Title: Ywhab, 14-3-3 protein beta/alpha, Mus musculus (entries 1 to 291 of 583)

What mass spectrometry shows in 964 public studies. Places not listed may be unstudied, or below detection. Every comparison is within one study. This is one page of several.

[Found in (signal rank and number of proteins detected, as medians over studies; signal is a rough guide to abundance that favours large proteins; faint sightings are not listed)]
• pancreatic epithelial cells; no. 13 of 5400 (1 study)
• gonadal adipose tissue; no. 40 of 6400 (1 study)
• corpus callosum; no. 50 of 5100 (2 studies, 40 to 60)
• midbrain; no. 52 of 5100 (1 study)
• dentate gyrus granule cell layer; no. 52 of 3700 (1 study)
• peritoneal mast cells; no. 61 of 4700 (1 study)
• spinal cord macrophages; no. 82 of 8400 (1 study)
• primary neurons; no. 66 of 5000 (2 studies, 55 to 77)
• hippocampal CA pyramidal cell layer; no. 58 of 3800 (1 study)
• visceral adipose tissue; no. 78 of 6300 (2 studies, 77 to 79)
• peripheral nerve; no. 54 of 2900 (1 study)
• subcutaneous adipose tissue; no. 80 of 6200 (2 studies, 77 to 82)
• intestinal dendritic cells; no. 25 of 580 (1 study)
• glomerular endothelial cells; no. 72 of 4000 (1 study)
• small cell lung cancer cells; no. 89 of 5700 (1 study)
• brainstem; no. 85 of 5000 (2 studies, 83 to 87)
• activated B cells; no. 110 of 7800 (2 studies, 76 to 140)
• glomeruli; no. 120 of 9700 (1 study)
• kidney glomerulus; no. 130 of 8800 (1 study)
• forebrain excitatory neurons; no. 92 of 4700 (1 study)
• pancreatic cancer organoids; no. 98 of 5100 (1 study)
• striatum; no. 94 of 4700 (11 studies, middle half 58 to 180)
• embryonic cerebral cortex; no. 110 of 6200 (2 studies, 92 to 130)
• mesangial cells; no. 87 of 3500 (1 study)
• splenic red pulp macrophages; no. 120 of 6400 (1 study)
• epididymal white adipose tissue; no. 110 of 4800 (5 studies, 68 to 400)
• subcutaneous white adipose tissue; no. 130 of 6100 (3 studies, 48 to 160)
• cortical GFP-negative cells; no. 100 of 3900 (2 studies, 86 to 120)
• microglia; no. 120 of 5600 (10 studies, middle half 72 to 160)
• Hoxb8-derived neutrophils; no. 100 of 3900 (1 study)
• hematopoietic progenitor cells; no. 140 of 6600 (1 study)
• forearm bone; no. 140 of 6400 (1 study)
• GT1-7 cells; no. 110 of 3700 (1 study)
• mini-oocytes; no. 140 of 6000 (1 study)
• late 2-cell embryo; no. 140 of 5200 (2 studies, 82 to 190)
• thymus; no. 170 of 7800 (3 studies, 18 to 190)
• peritoneal macrophages; no. 160 of 6800 (1 study)
• cerebral cortex; no. 130 of 4400 (16 studies, middle half 110 to 380)
• podocytes; no. 140 of 5500 (2 studies, 100 to 190)
• pelvis; no. 150 of 6100 (1 study)
• late 1-cell embryo; no. 140 of 5200 (2 studies, 82 to 200)
• neuroblastoma tumor; no. 190 of 8200 (2 studies, 100 to 270)
• hypothalamus; no. 130 of 3900 (9 studies, middle half 110 to 140)
• RIL-175 cells; no. 91 of 1900 (1 study)
• peritoneal exudate cells; no. 140 of 4700 (1 study)
• glomerulus; no. 140 of 4200 (5 studies, 30 to 240)
• cortical neurons; no. 150 of 4900 (9 studies, middle half 150 to 180)
• hippocampus; no. 140 of 4100 (49 studies, middle half 88 to 370)
• motor cortex; no. 100 of 2100 (1 study)
• C2C12 myoblasts; no. 93 of 1700 (1 study)
• colon (Mus musculus with Citrobacter rodentium); no. 160 of 4700 (1 study)
• hippocampal neurons; no. 200 of 7300 (2 studies, 100 to 290)
• large intestine; no. 200 of 7300 (1 study)
• cerebellum; no. 140 of 3500 (12 studies, middle half 110 to 230)
• ventral mesencephalon; no. 89 of 1500 (1 study)
• cardiac outflow tract; no. 180 of 6200 (1 study)
• adipose tissue; no. 190 of 6500 (1 study)
• medial forebrain bundle; no. 90 of 1500 (1 study)
• lung adenocarcinoma cells; no. 180 of 5500 (1 study)
• calvaria; no. 160 of 4600 (1 study)
• tenocytes; no. 190 of 6200 (1 study)
• aorta; no. 140 of 3600 (5 studies, 110 to 1000)
• brain; no. 160 of 4400 (48 studies, middle half 88 to 480)
• cortico-hippocampal neurons; no. 150 of 3800 (1 study)
• middle cerebral artery; no. 80 of 1100 (1 study)
• Hoxb8 progenitor cells; no. 170 of 4800 (1 study)
• BMA3.1A7 cells; no. 190 of 5500 (1 study)
• cardiac endothelial cells; no. 120 of 2100 (1 study)
• back skin; no. 160 of 3600 (1 study)
• full-grown oocytes; no. 150 of 3200 (2 studies, 90 to 210)
• Hoxb8-derived macrophages; no. 190 of 5100 (2 studies, 87 to 300)
• inhibitory forebrain neurons; no. 170 of 3800 (1 study)
• bone marrow monocytes; no. 180 of 4100 (1 study)
• cortex; no. 140 of 2500 (5 studies, 69 to 500)
• gonadal white adipocytes; no. 240 of 7600 (1 study)
• abscess interface (Mus musculus with Staphylococcus aureus); no. 130 of 2200 (1 study)
• cultured microglia; no. 240 of 7000 (1 study)
• spinal cord; no. 160 of 3300 (6 studies, 82 to 500)
• EpH4 cells; no. 120 of 1800 (1 study)
• preMegE bone marrow progenitors; no. 190 of 4200 (1 study)
• spleen T cells; no. 170 of 3300 (1 study)
• cancer-associated fibroblasts; no. 220 of 5500 (1 study)
• marginal zone B cells; no. 200 of 4900 (1 study)
• splenic marginal zone B cells; no. 210 of 4900 (1 study)
• hepatoma cells; no. 270 of 8600 (1 study)
• femur; no. 180 of 3700 (2 studies, 140 to 220)
• kidney abscess (Mus musculus with Staphylococcus aureus); no. 140 of 2100 (1 study)
• cortical cultures; no. 150 of 2700 (2 studies)
• neural retina; no. 230 of 6200 (2 studies, 32 to 440)
• caudate putamen; no. 110 of 1500 (1 study)
• cortical neurons (Mus musculus with West Nile virus); no. 210 of 4800 (1 study)
• cortical cultures (Mus musculus with Human alphaherpesvirus 1); no. 190 of 4100 (1 study)
• MII oocytes; no. 190 of 3800 (4 studies, 40 to 280)
• circle of Willis; no. 190 of 4000 (1 study)
• morula; no. 150 of 2400 (4 studies, 81 to 200)
• sciatic nerve; no. 180 of 3300 (3 studies, 110 to 280)
• dentate gyrus; no. 190 of 3800 (2 studies, 140 to 240)
• liver endothelial cells; no. 200 of 4100 (1 study)
• bone marrow-derived dendritic cells (Mus musculus with Murine coronavirus); no. 160 of 2600 (1 study)
• small mesenteric artery; no. 100 of 1100 (1 study)
• pre-B cells; no. 170 of 3000 (2 studies, 81 to 260)
• suprachiasmatic nucleus; no. 120 of 1500 (1 study)
• embryo; no. 240 of 5400 (2 studies, 79 to 400)
• nucleus accumbens; no. 140 of 1700 (4 studies, 9 to 190)
• germinal vesicle oocytes; no. 200 of 3800 (2 studies, 190 to 210)
• frontal cortex; no. 220 of 4200 (3 studies, 39 to 270)
• blood myeloid cells; no. 260 of 6000 (1 study)
• oocytes; no. 150 of 2000 (9 studies, middle half 73 to 350)
• calvarial osteoblasts; no. 240 of 4800 (1 study)
• stomach; no. 300 of 7700 (3 studies, 210 to 920)
• mixed forebrain culture; no. 200 of 3300 (1 study)
• immortalized macrophages; no. 150 of 1900 (1 study)
• medial prefrontal cortex; no. 170 of 2400 (1 study)
• thoracic aorta; no. 230 of 4400 (2 studies, 200 to 260)
• CD4+ T cells; no. 270 of 6100 (9 studies, middle half 210 to 350)
• preCFU-E bone marrow progenitors; no. 230 of 4400 (1 study)
• 4-cell embryo; no. 140 of 1700 (4 studies, 84 to 200)
• bone marrow inflammatory monocytes; no. 290 of 6700 (1 study)
• γδT17 cells; no. 280 of 6100 (1 study)
• alveolar macrophages; no. 220 of 4000 (1 study)
• skin; no. 180 of 2600 (4 studies, 19 to 260)
• gonadal white adipose tissue; no. 120 of 1000 (1 study)
• BV-2 cells; no. 290 of 6000 (5 studies, 110 to 400)
• cone photoreceptors; no. 120 of 1100 (1 study)
• lung; no. 260 of 5000 (22 studies, middle half 120 to 440)
• olfactory bulb; no. 220 of 3600 (3 studies, 27 to 230)
• C2C12 myotubes; no. 230 of 3700 (4 studies, 120 to 800)
• osteoclasts; no. 220 of 3400 (1 study)
• fetal liver HSPCs; no. 230 of 3800 (1 study)
• leukemia stem cells; no. 290 of 6100 (2 studies, 200 to 380)
• 8-cell embryo; no. 160 of 1900 (4 studies, 83 to 180)
• pancreatic islets; no. 280 of 5500 (7 studies, 180 to 1000)
• retina; no. 210 of 3000 (16 studies, middle half 140 to 450)
• LM3 cells; no. 290 of 5800 (1 study)
• colon enterocytes; no. 150 of 1500 (1 study)
• bone marrow-derived macrophages (Mus musculus with Mycobacterium avium); no. 180 of 2100 (1 study)
• renal proximal tubule cells; no. 180 of 2000 (1 study)
• kidney medullary cells; no. 250 of 4200 (1 study)
• neural stem cells; no. 230 of 3600 (4 studies, 160 to 440)
• J774A.1 cells; no. 220 of 3200 (2 studies, 220 to 230)
• C2C12 cells; no. 310 of 6100 (2 studies, 83 to 540)
• Purkinje cells; no. 200 of 2600 (1 study)
• brain interstitial fluid; no. 90 of 510 (1 study)
• MutuDC cells; no. 320 of 6400 (1 study)
• CGR8 cells; no. 320 of 6000 (1 study)
• granulosa cells; no. 230 of 3200 (1 study)
• colonic mucus; no. 160 of 1500 (1 study)
• monocytic MDSCs; no. 180 of 1900 (1 study)
• bone marrow-derived macrophages; no. 250 of 3600 (13 studies, middle half 220 to 380)
• forepaw; no. 250 of 3500 (1 study)
• bone marrow stromal cells; no. 120 of 800 (1 study)
• 2-cell embryo; no. 180 of 1800 (2 studies, 180 to 190)
• colon absorptive progenitor cells; no. 170 of 1600 (1 study)
• bone marrow neutrophils; no. 250 of 3400 (3 studies, 180 to 520)
• brain endothelial cells; no. 240 of 3100 (7 studies, 150 to 490)
• spleen; no. 330 of 6100 (13 studies, middle half 240 to 710)
• kidney tubules; no. 340 of 6100 (2 studies, 290 to 380)
• bronchoalveolar lavage fluid; no. 140 of 1100 (3 studies, 120 to 370)
• Hepa 1-6 cells; no. 340 of 6100 (2 studies, 260 to 410)
• testis; no. 300 of 4800 (10 studies, middle half 200 to 620)
• macrophages; no. 320 of 5500 (2 studies, 220 to 420)
• aortic arch; no. 190 of 1900 (2 studies, 140 to 240)
• colon crypt stem cells; no. 170 of 1600 (1 study)
• superior mesenteric artery; no. 220 of 2400 (1 study)
• somatosensory cortex; no. 69 of 250 (1 study)
• CD8+ T cells; no. 340 of 6100 (14 studies, middle half 230 to 480)
• lung neutrophils; no. 290 of 4000 (2 studies, 160 to 420)
• NIH-3T3 cells; no. 300 of 4300 (9 studies, middle half 280 to 440)
• RAW264.7 cells (Mus musculus with Streptococcus suis); no. 240 of 2800 (1 study)
• cochlea; no. 160 of 1300 (1 study)
• metaphase II oocytes; no. 190 of 1600 (1 study)
• Neuro-2a cells; no. 330 of 5200 (4 studies, 220 to 560)
• NCU10K cells; no. 280 of 3600 (1 study)
• colon tuft cells; no. 130 of 830 (1 study)
• trachea; no. 170 of 1300 (1 study)
• MPC3 cells; no. 240 of 2500 (1 study)
• rod photoreceptors; no. 150 of 1100 (1 study)
• naive CD4+ T cells; no. 260 of 3100 (3 studies, 250 to 1800)
• KPK cells; no. 280 of 3700 (1 study)
• cultured hippocampal neurons; no. 320 of 4400 (1 study)
• posterior presomitic mesoderm; no. 420 of 7400 (1 study)
• retinal progenitor cells; no. 340 of 4700 (1 study)
• CLU177 cells; no. 310 of 4100 (1 study)
• mast cells; no. 400 of 6600 (1 study)
• AML12 cells; no. 310 of 4100 (3 studies, 270 to 350)
• AML cells; no. 370 of 5600 (1 study)
• pluripotent stem cells; no. 410 of 7000 (1 study)
• pancreatic cancer cells; no. 420 of 7100 (1 study)
• distal colon; no. 380 of 6000 (1 study)
• 1-cell embryo; no. 220 of 2000 (2 studies, 210 to 230)
• hippocampal slice culture; no. 210 of 1800 (1 study)
• small intestine; no. 390 of 6000 (2 studies, 210 to 570)
• pericytes; no. 360 of 5000 (1 study)
• neural progenitor cells; no. 250 of 2400 (3 studies, 170 to 280)
• reticulocytes; no. 230 of 2000 (1 study)
• cytotoxic T cells; no. 410 of 6600 (5 studies, 69 to 860)
• activated T cells; no. 240 of 2300 (1 study)
• T-cell blasts; no. 330 of 4100 (1 study)
• blood progenitor cells; no. 470 of 8300 (1 study)
• blastocyst; no. 340 of 4200 (5 studies, 200 to 540)
• Paneth cells; no. 360 of 4600 (1 study)
• Paneth cells (Mus musculus with Salmonella enterica); no. 360 of 4600 (1 study)
• head; no. 400 of 5800 (1 study)
• brown adipose tissue; no. 330 of 3800 (12 studies, middle half 240 to 430)
• embryonic fibroblasts; no. 380 of 4800 (26 studies, middle half 210 to 600)
• anterior presomitic mesoderm; no. 470 of 7500 (1 study)
• RAW264.7 cells; no. 340 of 3800 (6 studies, 290 to 1100)
• Pfa1 cells; no. 350 of 4100 (1 study)
• natural killer cells; no. 370 of 4600 (2 studies, 160 to 580)
• splenic CD4+ T cells; no. 220 of 1700 (1 study)
• oocytes and preimplantation embryos; no. 280 of 2600 (1 study)
• embryonic stem cells; no. 390 of 5000 (25 studies, middle half 220 to 660)
• 3T3-L1 adipocytes; no. 300 of 3000 (1 study)
• somites; no. 490 of 7500 (1 study)
• ovary; no. 470 of 6900 (2 studies, 250 to 690)
• ventral tegmental area; no. 320 of 3200 (1 study)
• naive CD8+ T cells; no. 390 of 4700 (2 studies, 80 to 700)
• bone marrow-derived dendritic cells; no. 310 of 2900 (2 studies, 170 to 440)
• reprogrammed hepatocytes; no. 360 of 3800 (1 study)
• muscle stem cells; no. 440 of 5900 (2 studies, 250 to 640)
• MEF cells; no. 410 of 5100 (1 study)
• colon; no. 350 of 3400 (11 studies, middle half 310 to 480)
• thalamus; no. 430 of 5200 (2 studies, 86 to 770)
• kidney cortex; no. 250 of 1700 (2 studies, 160 to 340)
• IMG microglial cells; no. 530 of 7700 (2 studies, 500 to 560)
• colon secretory progenitor cells; no. 200 of 1100 (1 study)
• nucleus pulposus; no. 400 of 4300 (1 study)
• embryonic heart ventricle; no. 140 of 500 (1 study)
• tear fluid; no. 220 of 1300 (2 studies, 210 to 240)
• hematopoietic stem cells; no. 240 of 1500 (3 studies, 120 to 260)
• spermatocytes; no. 520 of 7000 (1 study)
• proximal colon; no. 480 of 5900 (1 study)
• right atrium; no. 460 of 5500 (2 studies, 400 to 520)
• iKras PDAC cells; no. 450 of 5100 (1 study)
• cortical thymic epithelial cells; no. 340 of 2900 (1 study)
• neocortex; no. 460 of 5100 (1 study)
• LSK hematopoietic stem and progenitor cells; no. 250 of 1500 (1 study)
• cecum; no. 420 of 4200 (1 study)
• left atrium; no. 480 of 5300 (2 studies, 450 to 510)
• cornea; no. 200 of 880 (1 study)
• cornea (Mus musculus with Homo sapiens); no. 200 of 830 (1 study)
• Ba/F3 cells; no. 480 of 4900 (3 studies, 220 to 810)
• right ventricle; no. 480 of 4800 (4 studies, 330 to 740)
• spermatogonia; no. 540 of 5900 (2 studies, 400 to 670)
• KP-1 cells; no. 420 of 3600 (1 study)
• jejunum; no. 480 of 4500 (4 studies, 220 to 630)
• mammary tumor cells; no. 380 of 2800 (2 studies, 340 to 420)
• ileum (Mus musculus with Schistosoma mansoni); no. 240 of 1100 (1 study)
• pancreas; no. 500 of 4800 (4 studies, 450 to 990)
• induced regulatory T cells; no. 440 of 3800 (1 study)
• TtT/GF cells; no. 320 of 2000 (1 study)
• MIN6 cells; no. 550 of 5600 (2 studies, 490 to 610)
• intestinal organoids; no. 490 of 4600 (3 studies, 350 to 710)
• tail tendon; no. 360 of 2300 (1 study)
• bone marrow; no. 380 of 2600 (5 studies, 160 to 460)
• intestine; no. 590 of 6000 (4 studies, 230 to 1400)
• Th17 cells; no. 520 of 4600 (2 studies, 420 to 630)
• humerus; no. 120 of 240 (1 study)
• Pfa1 embryonic fibroblasts; no. 340 of 1900 (1 study)
• synovial fluid; no. 350 of 2000 (1 study)
• prostate; no. 450 of 3100 (2 studies, 390 to 500)
• liver-recruited macrophages; no. 550 of 4600 (1 study)
• kidney; no. 580 of 5100 (27 studies, middle half 350 to 900)
• dorsal root ganglion macrophages; no. 350 of 1900 (1 study)
• left ventricle; no. 570 of 4700 (6 studies, 330 to 900)
• lymph node fibroblastic reticular cells; no. 440 of 2800 (1 study)
• astrocytes; no. 690 of 6800 (2 studies, 300 to 1100)
• lacrimal gland; no. 320 of 1500 (1 study)
• heart infarct border zone; no. 450 of 2900 (1 study)
• saliva; no. 440 of 2700 (1 study)
• submandibular gland; no. 540 of 3900 (1 study)
• spleen B cells; no. 670 of 5900 (2 studies, 68 to 1300)
• embryo head; no. 760 of 7400 (1 study)
• skin fibroblasts; no. 650 of 5400 (1 study)
• T cells; no. 630 of 5100 (4 studies, 97 to 1400)
• intestinal epithelial cells; no. 760 of 7300 (1 study)
• lung tumor; no. 630 of 5000 (2 studies, 330 to 930)
• myeloid-derived suppressor cells; no. 160 of 340 (1 study)
• primary myoblasts; no. 650 of 5000 (2 studies, 580 to 720)
• bone marrow myeloid cells; no. 160 of 300 (1 study)
• cecal submucosal edema; no. 420 of 2100 (1 study)
• sublingual gland; no. 580 of 3900 (1 study)
• rectus femoris muscle; no. 490 of 2700 (1 study)
• kidney (Mus musculus with Mouse kidney parvovirus); no. 440 of 2100 (1 study)
• lymph node T cells; no. 800 of 7000 (1 study)
• cortical projection neurons; no. 370 of 1400 (1 study)
• lung tumor-derived cells; no. 420 of 1800 (1 study)
• primary hepatocytes; no. 700 of 4900 (2 studies, 540 to 860)
• bEnd.3 cells; no. 730 of 5300 (2 studies, 520 to 940)
• activated splenocytes; no. 710 of 5000 (1 study)
• immortalized bone marrow-derived macrophages; no. 670 of 4400 (5 studies, 160 to 1600)